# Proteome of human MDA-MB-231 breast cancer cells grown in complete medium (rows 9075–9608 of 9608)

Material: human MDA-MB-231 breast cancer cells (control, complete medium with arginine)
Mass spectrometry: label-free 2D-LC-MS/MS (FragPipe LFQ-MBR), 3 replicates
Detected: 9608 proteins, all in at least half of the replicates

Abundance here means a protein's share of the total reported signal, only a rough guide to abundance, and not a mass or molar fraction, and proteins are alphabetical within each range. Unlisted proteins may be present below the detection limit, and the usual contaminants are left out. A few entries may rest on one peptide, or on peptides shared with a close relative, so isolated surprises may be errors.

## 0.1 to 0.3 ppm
gene_or_accession	description
ABHD17B	Alpha/beta hydrolase domain-containing protein 17B
ACVR2A	Activin receptor type-2A
ADAMTS1	A disintegrin and metalloproteinase with thrombospondin motifs 1
ADCK1	AarF domain-containing protein kinase 1
ADCY6	Adenylate cyclase type 6
AEN	Apoptosis-enhancing nuclease
ALDH1L1	Cytosolic 10-formyltetrahydrofolate dehydrogenase
ALOX5	Polyunsaturated fatty acid 5-lipoxygenase
ANKRD10	Ankyrin repeat domain-containing protein 10
ANKRD13C	Ankyrin repeat domain-containing protein 13C
ANKRD33B	Ankyrin repeat domain-containing protein 33B
ANKRD36C	Ankyrin repeat domain-containing protein 36C
ARMCX4	Armadillo repeat-containing X-linked protein 4
ARSJ	Arylsulfatase J
ASB8	Ankyrin repeat and SOCS box protein 8
ATP6V0A4	V-type proton ATPase 116 kDa subunit a 4
B4GALT4	Beta-1,4-galactosyltransferase 4
B9D1	B9 domain-containing protein 1
BBS4	BBSome complex member BBS4
BCL6	B-cell lymphoma 6 protein
BHLHE41	Class E basic helix-loop-helix protein 41
BRSK1	Serine/threonine-protein kinase BRSK1
BRWD3	Bromodomain and WD repeat-containing protein 3
BTBD3	BTB/POZ domain-containing protein 3
BTG3	Protein BTG3
BTN3A1	Butyrophilin subfamily 3 member A1
C14orf119	Uncharacterized protein C14orf119
CA5B	Carbonic anhydrase 5B, mitochondrial
CADPS	Calcium-dependent secretion activator 1
CARD6	Caspase recruitment domain-containing protein 6
CASZ1	Zinc finger protein castor homolog 1
CCNE2	G1/S-specific cyclin-E2
CDNF	Cerebral dopamine neurotrophic factor
CEP295	Centrosomal protein of 295 kDa
CHST15	Carbohydrate sulfotransferase 15
CSNK1G2	Casein kinase I isoform gamma-2
CXXC5	CXXC-type zinc finger protein 5
CYREN	Cell cycle regulator of non-homologous end joining
DEPDC1B	DEP domain-containing protein 1B
DEPTOR	DEP domain-containing mTOR-interacting protein
DLG4	Disks large homolog 4
DMTN	Dematin
DNM3	Dynamin-3
DPF3	Zinc finger protein DPF3
DTNB	Dystrobrevin beta
DUSP6	Dual specificity protein phosphatase 6
E2F8	Transcription factor E2F8
ECHDC3	Enoyl-CoA hydratase domain-containing protein 3, mitochondrial
ELF4	ETS-related transcription factor Elf-4
ELP4	Elongator complex protein 4
ENKD1	Enkurin domain-containing protein 1
ENST00000262444.9	
ENST00000296372.8	
ENST00000301293.3	
ENST00000307984.5	
ENST00000336894.4	
ENST00000342960.5	
ENST00000352831.6	
ENST00000353284.2	
ENST00000354476.3	
ENST00000356421.2	
ENST00000361665.3	
ENST00000369739.3	
ENST00000380038.3	
ENST00000382395.3	
ENST00000388795.5	
ENST00000394086.3	
ENST00000399242.2	
ENST00000421401.3	
ENST00000431731.2	
ENST00000451876.1	
ENST00000453228.2	
ENST00000453539.2	
ENST00000457159.1	
ENST00000460298.1	
ENST00000494751.1	
ENST00000508866.2	
ENST00000517856.1	
ENST00000518282.1	
ENST00000530757.1	
ENST00000541165.1	
ENST00000555914.1	
ENST00000591793.1	
ERCC6L2	DNA excision repair protein ERCC-6-like 2
ETS2	Protein C-ets-2
ETV5	ETS translocation variant 5
EVC	EvC complex member EVC
FAM110A	Protein FAM110A
FAM133A	Protein FAM133A
FAM13A	Protein FAM13A
FAM72D	Protein FAM72D
FBXL7	F-box/LRR-repeat protein 7
FBXO10	F-box only protein 10
FEZ2	Fasciculation and elongation protein zeta-2
FIZ1	Flt3-interacting zinc finger protein 1
FLVCR2	Choline/ethanolamine transporter FLVCR2
GAREM1	GRB2-associated and regulator of MAPK protein 1
GK5	Glycerol kinase 5
GRAMD1C	Protein Aster-C
GTF2IRD1	General transcription factor II-I repeat domain-containing protein 1
HEMK1	MTRF1L release factor glutamine methyltransferase
HERC3	Probable E3 ubiquitin-protein ligase HERC3
HINFP	Histone H4 transcription factor
HLA-DRA	HLA class II histocompatibility antigen, DR alpha chain
HYCC2	Hyccin 2
HYKK	Hydroxylysine kinase
IER2	Immediate early response gene 2 protein
IFT70A	Intraflagellar transport protein 70A
IGFBP6	Insulin-like growth factor-binding protein 6
IL10RB	Interleukin-10 receptor subunit beta
IL11	Interleukin-11
ING4	Inhibitor of growth protein 4
IRF5	Interferon regulatory factor 5
IRX5	Iroquois-class homeodomain protein IRX-5
JOSD1	Josephin-1
KAT2B	Histone acetyltransferase KAT2B
KDM4C	Lysine-specific demethylase 4C
KDM4D	Lysine-specific demethylase 4D
KIDINS220	Kinase D-interacting substrate of 220 kDa
KLF5	Krueppel-like factor 5
KLHDC7B	Kelch domain-containing protein 7B
KPNA5	Importin subunit alpha-6
KRCC1	Lysine-rich coiled-coil protein 1
LHFPL6	LHFPL tetraspan subfamily member 6 protein
LMLN	Leishmanolysin-like peptidase
LMO4	LIM domain transcription factor LMO4
LRFN4	Leucine-rich repeat and fibronectin type-III domain-containing protein 4
LRIG3	Leucine-rich repeats and immunoglobulin-like domains protein 3
LRMDA	Leucine-rich melanocyte differentiation-associated protein
LTBP3	Latent-transforming growth factor beta-binding protein 3
LY96	Lymphocyte antigen 96
MAP1A	Microtubule-associated protein 1A
MAP2K6	Dual specificity mitogen-activated protein kinase kinase 6
MAPT	Microtubule-associated protein tau
MAST3	Microtubule-associated serine/threonine-protein kinase 3
MATR3	Matrin-3
MCM9	DNA helicase MCM9
MIIP	Migration and invasion-inhibitory protein
MNX1	Motor neuron and pancreas homeobox protein 1
MORC1	MORC family CW-type zinc finger protein 1
MPND	MPN domain-containing protein
MREG	Melanoregulin
MSLN	Mesothelin
MYPN	Myopalladin
MYPOP	Myb-related transcription factor, partner of profilin
MYSM1	Deubiquitinase MYSM1
NAT9	Alpha/beta-tubulin-N-acetyltransferase 9
NDFIP1	NEDD4 family-interacting protein 1
NFE2L3	Nuclear factor erythroid 2-related factor 3
NIPA2	Magnesium transporter NIPA2
NPHP4	Nephrocystin-4
NR3C2	Mineralocorticoid receptor
NRSN2	Neurensin-2
ODAD2	Outer dynein arm-docking complex subunit 2
PDE5A	cGMP-specific 3',5'-cyclic phosphodiesterase
PIGL	N-acetylglucosaminyl-phosphatidylinositol de-N-acetylase
PIGP	Phosphatidylinositol N-acetylglucosaminyltransferase subunit P
PLCE1	1-phosphatidylinositol 4,5-bisphosphate phosphodiesterase epsilon-1
PPM1L	Protein phosphatase 1L
PRDM11	PR domain-containing protein 11
PRDM5	PR domain zinc finger protein 5
PRKCQ	Protein kinase C theta type
PRR5L	Proline-rich protein 5-like
PSCA	Prostate stem cell antigen
PSENEN	Gamma-secretase subunit PEN-2
PTPN18	Tyrosine-protein phosphatase non-receptor type 18
PYGO1	Pygopus homolog 1
RAB40C	Ras-related protein Rab-40C
RBM48	RNA-binding protein 48
REEP2	Receptor expression-enhancing protein 2
RFESD	Rieske domain-containing protein
RGN	Regucalcin
RNF111	E3 ubiquitin-protein ligase Arkadia
RNF145	RING finger protein 145
RNF19A	E3 ubiquitin-protein ligase RNF19A
RNF24	RING finger protein 24
RPH3AL	Rab effector Noc2
S100A8	Protein S100-A8
SAPCD2	Suppressor APC domain-containing protein 2
SCARF2	Scavenger receptor class F member 2
SDK1	Protein sidekick-1
SERPINB2	Plasminogen activator inhibitor 2
SESN1	Sestrin-1
SLAMF7	SLAM family member 7
SLC1A3	Excitatory amino acid transporter 1
SLC25A38	Mitochondrial glycine transporter
SLCO3A1	Solute carrier organic anion transporter family member 3A1
SLFN12	Ribonuclease SLFN12
SNTA1	Alpha-1-syntrophin
SOCS6	Suppressor of cytokine signaling 6
SPOPL	Speckle-type POZ protein-like
SPPL3	Signal peptide peptidase-like 3
SPTLC3	Serine palmitoyltransferase 3
ST6GALNAC4	Alpha-N-acetyl-neuraminyl-2,3-beta-galactosyl-1,3-N-acetyl-galactosaminide alpha-2,6-sialyltransferase
SYNCRIP_HUMAN	
TBKBP1	TANK-binding kinase 1-binding protein 1
TESC	Calcineurin B homologous protein 3
THAP3	THAP domain-containing protein 3
TIGD1	Tigger transposable element-derived protein 1
TLNRD1	Talin rod domain-containing protein 1
TMEM98	Transmembrane protein 98
TNKS2	Poly [ADP-ribose] polymerase tankyrase-2
TOX	Thymocyte selection-associated high mobility group box protein TOX
TRPM4	Transient receptor potential cation channel subfamily M member 4
TTBK2	Tau-tubulin kinase 2
TYRO3	Tyrosine-protein kinase receptor TYRO3
WDR54	WD repeat-containing protein 54
WNT5B	Protein Wnt-5b
ZBED3	Zinc finger BED domain-containing protein 3
ZBTB44	Zinc finger and BTB domain-containing protein 44
ZC3H6	Zinc finger CCCH domain-containing protein 6
ZDHHC8	Palmitoyltransferase ZDHHC8
ZG16B	Pancreatic adenocarcinoma up-regulated factor
ZMYM6	Zinc finger MYM-type protein 6
ZNF160	Zinc finger protein 160
ZNF236	Zinc finger protein 236
ZNF385A	Zinc finger protein 385A
ZNF398	Zinc finger protein 398
ZNF557	Zinc finger protein 557
ZNF587	Zinc finger protein 587
ZNF620	Zinc finger protein 620
ZNF624	Zinc finger protein 624
ZNF627	Zinc finger protein 627
ZNF724	Zinc finger protein 724
ZNF746	Zinc finger protein 746
ZNF772	Zinc finger protein 772
ZNF777	Zinc finger protein 777
ZNF784	Zinc finger protein 784
ZNF805	Zinc finger protein 805
ZNF84	Zinc finger protein 84
ZNF841	Zinc finger protein 841
ZXDC	Zinc finger protein ZXDC

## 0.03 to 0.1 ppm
ABHD3
ADAMTS12
ADAMTS15
ADM
AKIRIN2
ANAPC11
ANTKMT
APCDD1L
APOBEC3G
ARHGAP24
ARHGEF3
ARID3A
ARL4D
ARRDC3
ARSD
ARVCF
ASPHD2
ATPAF1
AZGP1
BBS12
BCDIN3D
BFAR
BIRC3
BRF2
BSCL2
C12orf60
C22orf39
CACNB3
CAPS
CBARP
CCBE1
CCDC120
CCDC34
CCNE1
CDCA7
CDK14
CDK20
CDKL5
CERK
CFB
CGNL1
CGRRF1
CHST12
CLN3
COG4
COPZ2
CRISPLD2
CST4
DBF4
DCLK1
DCLK2
DCUN1D2
DMWD
DTX2
DUSP7
DYRK2
ENAH
ENOX1
ENST00000263437.6
ENST00000325814.5
ENST00000340870.5
ENST00000348070.1
ENST00000350057.5
ENST00000358183.4
ENST00000361005.5
ENST00000366497.2
ENST00000368554.4
ENST00000368805.1
ENST00000369554.2
ENST00000378314.3
ENST00000379248.2
ENST00000419880.3
ENST00000446502.2
ENST00000468886.1
ENST00000518561.1
ENST00000537471.1
ENST00000569360.1
EOLA1
ETFRF1
EXO5
F8
FAM168A
FAM171A2
FAM171B
FAM200A
FAM216A
FAM219B
FAM89B
FBXO9
FJX1
FOXC1
FOXD3
FOXN3
FRMD4B
FST
GADD45A
GBP7
GOLGA7B
GPAM
GPATCH3
GTDC1
H3F3A_HUMAN
HIF1A
HMBOX1
HNF4G
HPS4
IL1A
IL1RAPL1
IP6K2
IQCE
JOSD2
KCTD7
KICS2
KIF24
KLHL2
KLHL21
KMT5C
KRTCAP2
LCA5
LEPR
LOXL1
LZTS3
MARK3
MBNL3
MCPH1
MINDY4
MMP1
MOAP1
MRFAP1L1
MT1H
MTHFD2L
MTSS1
MX2
NACAD
NBL1
NEK8
NFKBIZ
NLRC5
OLFML2A
PABPC1L
PAK6
PAPPA2
PAX9
PCDH1
PCNX4
PEX11A
PGPEP1
PIGC
PIP5K1C
PITX1
PLAGL2
PLCXD2
PLEKHN1
PLXNB1
PPP1R26
PPP4R4
PRKCH
PTP4A3
RABEP1
RAC3
RCN3
RELT
RETREG1
RMND5B
RNFT1
ROBO4
ROPN1L
RRAGD
SDCBP2
SEC14L4
SECTM1
SGCB
SIK1
SIPA1L2
SIX1
SLC22A4
SLC22A5
SLC38A9
SMIM14
SMOX
SMPDL3B
SNAPC5
SPATA7
SPSB1
SPSB2
SPSB3
SSBP2
ST3GAL6
STEAP2
STK36
STRADB
SULT1C2
SUSD1
SUSD3
SWSAP1
SYBU
SYNGAP1
TBXAS1
TCTN2
TFPI2
THAP9
TMEM131L
TMEM134
TMEM163
TMEM40
TMEM53
TNFRSF21
TNK1
TRIM23
TRMT10B
TUBG2
TXNDC16
UBXN2A
UHMK1
ULK2
URM1
USP31
USP35
VEGFC
VWDE
WBP1L
WDYHV1_HUMAN
ZBTB3
ZBTB45
ZFP41
ZKSCAN3
ZNF100
ZNF141
ZNF20
ZNF212
ZNF251
ZNF32
ZNF320
ZNF37A
ZNF426
ZNF501
ZNF57
ZNF628
ZNF669
ZNF703
ZNF791
ZNF813
ZNF839
ZSCAN20
ZSCAN30
ZSWIM7
ZUP1
ZYG11A

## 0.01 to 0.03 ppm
id	name
ADCK2	Uncharacterized aarF domain-containing protein kinase 2
ADSS1	Adenylosuccinate synthetase isozyme 1
AMY2B	Alpha-amylase 2B
BMPER	BMP-binding endothelial regulator protein
C1RL	Complement C1r subcomponent-like protein
CDIP1	Cell death-inducing p53-target protein 1
ENST00000314062.3	
ENST00000355100.3	
ENST00000389133.4	
ENST00000389462.4	
ENST00000426804.1	
ENST00000447699.2	
ENST00000536810.1	
ENST00000576263.1	
ENST00000602804.1	
GIN1	Gypsy retrotransposon integrase-like protein 1
H2BC13	Histone H2B type 1-L
HSPA6	Heat shock 70 kDa protein 6
IPPK	Inositol-pentakisphosphate 2-kinase
ITGA10	Integrin alpha-10
LGALS7	Galectin-7
LRRC23	Leucine-rich repeat-containing protein 23
LRRC28	Leucine-rich repeat-containing protein 28
MAGEB2	Melanoma-associated antigen B2
MARCHF8	E3 ubiquitin-protein ligase MARCHF8
MYRF	Myelin regulatory factor
NLGN2	Neuroligin-2
OSGIN1	Oxidative stress-induced growth inhibitor 1
PCNX1	Pecanex-like protein 1
PTGS2	Prostaglandin G/H synthase 2
PTK6	Protein-tyrosine kinase 6
RBM18	Probable RNA-binding protein 18
SMIM1	Small integral membrane protein 1
SPANXB1	Sperm protein associated with the nucleus on the X chromosome B1
TSC22D3	TSC22 domain family protein 3
TSPYL4	Testis-specific Y-encoded-like protein 4
WNT7B	Protein Wnt-7b
ZFP62	Zinc finger protein 62 homolog
ZNF260	Zinc finger protein 260
ZNF391	Zinc finger protein 391
ZNF566	Zinc finger protein 566
ZNF580	Zinc finger protein 580
ZNF600	Zinc finger protein 600
ZNF688	Zinc finger protein 688
ZNF776	Zinc finger protein 776
ZNF792	Zinc finger protein 792
ZRANB3	DNA annealing helicase and endonuclease ZRANB3
ZSCAN5A	Zinc finger and SCAN domain-containing protein 5A

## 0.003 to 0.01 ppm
AMER1
CAMSAP3
EPB41L4A
FOXA1
MAP10
REEP1